Title: Proteins in decellularized extracellular matrix from human glioblastoma and medulloblastoma

Surgical samples of two brain tumours were decellularized with Triton X-100 and deoxycholate to enrich extracellular matrix before label-free proteomics. The tumours were glioblastoma, the most common malignant adult glioma, and medulloblastoma, a cerebellar embryonal tumour mostly of children. Both tumour types are combined here, so the list describes brain-tumour matrix in general rather than either type alone.

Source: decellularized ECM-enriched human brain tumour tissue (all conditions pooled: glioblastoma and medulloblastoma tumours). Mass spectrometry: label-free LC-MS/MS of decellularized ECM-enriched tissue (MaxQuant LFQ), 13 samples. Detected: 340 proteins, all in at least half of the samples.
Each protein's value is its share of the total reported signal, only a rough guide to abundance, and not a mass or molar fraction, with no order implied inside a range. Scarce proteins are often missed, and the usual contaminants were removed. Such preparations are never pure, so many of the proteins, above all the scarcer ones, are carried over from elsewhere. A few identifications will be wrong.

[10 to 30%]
gene	accession
FGB	P02675

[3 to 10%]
gene name	accession
COL1A1	P02452
COL1A2	P08123
COL6A1	P12109
COL6A2	P12110
COL6A3	P12111
FBN1	P35555
FGG	P02679
GFAP	P14136
TUBA1B	P68363

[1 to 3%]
gene name	accession
ACTG1	P63261
COL4A1	P02462
COL4A2	P08572
FGA	P02671
FN1	P02751
HSPG2	P98160
TUBB4B	P68371
VIM	P08670

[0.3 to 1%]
symbol	accession
CLU	P10909
DPYSL2	Q16555
EEF1A1P5/EEF1A1	Q5VTE0
EMILIN1	Q9Y6C2
FLNA	P21333
H4C1	P62805
HBB	P68871
LAMA5	O15230
LAMB2	P55268
LAMC1	P11047
PKM	P14618
POSTN	Q15063
TGFBI	Q15582
TGM2	P21980
TUBA1A/TUBA3E	Q71U36
TUBB	P07437

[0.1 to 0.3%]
gene name	accession
ACTN1	P12814
ALB	P02768
ATP5F1A	P25705
CFL1	P23528
CKB	P12277
CLTC	Q00610
COL12A1	Q99715
COL3A1	P02461
COL5A2	P05997
CRYAB	P02511
DYNC1H1	Q14204
EEF2	P13639
ELN	P15502
EMILIN3	Q9NT22
FBLN5	Q9UBX5
GAPDH	P04406
H1-2	P16403
H2AC14/H2AC12/H2AJ/…	Q99878
H2BC13/H2BC14/H2BC15/…	Q99880
HBA1	P69905
HNRNPA2B1	P22626
HNRNPK	P61978
HNRNPU	Q00839
HSP90AB1	P08238
HSPA8	P11142
LAMA2	P24043
LAMB1	P07942
MYH10	P35580
MYH9	P35579
NID1	P14543
SLC4A1	P02730
TUBB2A	Q13885
VDAC1	P21796
VDAC2	P45880
YWHAZ	P63104

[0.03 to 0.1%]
gene	accession
ACTA1/ACTC1/ACTA2/…	P68133
ARF1/ARF3	P84077
ATP2A2	P16615
ATP5F1B	P06576
C3	P01024
CANX	P27824
CNP	P09543
COL14A1	Q05707
COL5A3	P25940
CRMP1	Q14194
DCLK2	Q8N568
DDOST	P39656
DDX17	Q92841
DDX3X	O00571
DHX9	Q08211
DPYSL3	Q14195
EFEMP1	Q12805
ENO1	P06733
FBN2	P35556
FHL1	Q13642
FSCN1	Q16658
FUS	P35637
GNAI2	P04899
GNB2	P62879
HNRNPA0	Q13151
HNRNPA1/HNRNPA1L2	P09651
HNRNPA3	P51991
HNRNPC/HNRNPCL4/HNRNPCL1/…	P07910
HNRNPD	Q14103
HNRNPH1	P31943
HNRNPM	P52272
HNRNPR	O43390
HSP90AA1	P07900
HSPA1B/HSPA1A	P0DMV9
HSPB1	P04792
IDH2	P48735
IGHG1	P01857
LDHA	P00338
LGALS1	P09382
LTBP4	Q8N2S1
MAP1B	P46821
MSN	P26038
NID2	Q14112
OGN	P20774
PCBP1	Q15365
PCBP2/PCBP3	Q15366
PFKL	P17858
PLEC	Q15149
PLG	P00747
PLP1	P60201
PPIA	P62937
PRDX1	Q06830
PRDX2	P32119
PRKDC	P78527
RACK1	P63244
RAN	P62826
RPL18	Q07020
RPL27A	P46776
RPL4	P36578
RPL6	Q02878
RPN1	P04843
RPS16	P62249
RPS3	P23396
RPS8	P62241
RPS9	P46781
SEPTIN2	Q15019
SEPTIN7	Q16181
SERPINH1	P50454
SFPQ	P23246
SLC25A3	Q00325
SLC25A4	P12235
SLC25A6	P12236
SPTBN1	Q01082
TINAGL1	Q9GZM7
TLN1	Q9Y490
TNC	P24821
TUBB3	Q13509
TUBB4A	P04350
TUFM	P49411
UBA1	P22314
VDAC3	Q9Y277
VTN	P04004
VWF	P04275
WDR1	O75083
XRCC6	P12956
YWHAB	P31946
YWHAE	P62258
YWHAG	P61981
YWHAQ	P27348

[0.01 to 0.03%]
gene	accession
ACO2	Q99798
ADH5	P11766
ALDH6A1	Q02252
ALDOA	P04075
ANP32A	P39687
ANXA1	P04083
ANXA2/ANXA2P2	P07355
ANXA5	P08758
ANXA6	P08133
ATP1A1	P05023
BGN	P21810
C4A/C4B	P0C0L4
CAMK2A	Q9UQM7
CAMK2D	Q13557
CAND1	Q86VP6
CBR1	P16152
CCT4	P50991
CNN3	Q15417
COL11A1	P12107
COL18A1	P39060
COL5A1	P20908
CRIP2	P52943
DCLK1	O15075
DDX1	Q92499
DDX39B	Q13838
DNM2	P50570
DPT	Q07507
EEF1G	P26641
EIF4A2	Q14240
ERLIN2	O94905
FASN	P49327
FBLN1	P23142
FERMT3	Q86UX7
GANAB	Q14697
GDI1	P31150
GLUD1/GLUD2	P00367
GPI	P06744
HACD3	Q9P035
HADHA	P40939
HK1	P19367
HSD17B10	Q99714
HSD17B12	Q53GQ0
HSPA5	P11021
HSPA9	P38646
HSPD1	P10809
IGKC	P01834
INA	Q16352
IQGAP1	P46940
ITIH2	P19823
LAMA1	P25391
LAMA4	Q16363
LAMC3	Q9Y6N6
LDHB	P07195
LMNB1	P20700
LUM	P51884
MAPRE1	Q15691
MYL6	P60660
NAMPT	P43490
NCL	P19338
NNT	Q13423
PDCD6IP	Q8WUM4
PDIA3	P30101
PFN1	P07737
PGD	P52209
PGK1	P00558
PHB1	P35232
PPP1CB/PPP1CC/PPP1CA	P62140
PPP2R1A	P30153
PRDX5	P30044
PTBP1	P26599
PTGES3	Q15185
PYGB	P11216
RAB10	P61026
RAP1B/RAP1BL/RAP1A	P61224
RNH1	P13489
RPL15	P61313
RPL18A	Q02543
RPL22	P35268
RPL30	P62888
RPL7	P18124
RPL9	P32969
RPLP0/RPLP0P6	P05388
RPN2	P04844
RPS15A	P62244
RPS2	P15880
RPS5	P46782
RPS7	P62081
RPSA	P08865
S100A9	P06702
SAMHD1	Q9Y3Z3
SH3GL2	Q99962
SLC25A11	Q02978
SPTAN1	Q13813
SRI	P30626
SRSF1	Q07955
SRSF7	Q16629
STOM	P27105
TAGLN2	P37802
TCP1	P17987
TMEM43	Q9BTV4
TNXB	P22105
TPI1	P60174
TRIM28	Q13263
TRIM71	Q2Q1W2
TUBA4A	P68366
TUBB6	Q9BUF5
U2AF2	P26368
UCHL1	P09936
USP5	P45974
VPS35	Q96QK1
VWA1	Q6PCB0
XRCC5	P13010
YWHAH	Q04917

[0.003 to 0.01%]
symbol	accession
ACLY	P53396
AHCYL1/AHCYL2	O43865
ANP32E	Q9BTT0
AP2A1	O95782
AP2B1	P63010
APEX1	P27695
ARHGAP1	Q07960
ATAD3A/ATAD3B	Q9NVI7
ATP5F1C	P36542
ATP6V1A	P38606
BLVRB	P30043
CAD	P27708
CCT2	P78371
CCT6A	P40227
CCT7	Q99832
CD81	P60033
COPG1	Q9Y678
CPNE1	Q99829
CRKL	P46109
CSE1L	P55060
CTNND1	O60716
CYFIP1	Q7L576
DBN1	Q16643
DNM1L	O00429
ESYT1	Q9BSJ8
EZR	P15311
GART	P22102
GCN1	Q92616
GSN	P06396
HNRNPH3	P31942
HRG	P04196
HSD17B11	Q8NBQ5
KPNB1	Q14974
MATR3	P43243
MGST3	O14880
MTCH2	Q9Y6C9
MYO1B	O43795
MYO1C	O00159
NDUFA10	O95299
NES	P48681
OLA1	Q9NTK5
PAFAH1B1	P43034
PAICS	P22234
PDIA6	Q15084
PFKP	Q01813
PGAM1	P18669
PHB2	Q99623
PHGDH	O43175
PURA	Q00577
RAB2A/RAB2B	P61019
RBMXL1/RBMX/RBMXL2/…	Q96E39
RCN2	Q14257
RPL24	P83731
RPS4X	P62701
RUFY3	Q7L099
S100A11	P31949
SLC25A12	O75746
SLC2A1	P11166
SND1	Q7KZF4
SORBS1	Q9BX66
STT3A	P46977
SUN2	Q9UH99
SURF4	O15260
TKT	P29401
VCP	P55072
XPO1	O14980

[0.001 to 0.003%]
gene name	accession
CS	O75390
GARS1	P41250
TF	P02787

Fibrinogen β, γ and α chains rank among the most abundant proteins, consistent with leaky tumour vasculature or haemorrhage, and haemoglobin is also present. Fibrillar collagen I, microfibrillar collagen VI and fibrillin-1 are prominent. Periostin, TGFBI, EMILIN-1 and elastin also appear, matrix proteins typical of stromal and vascular remodelling.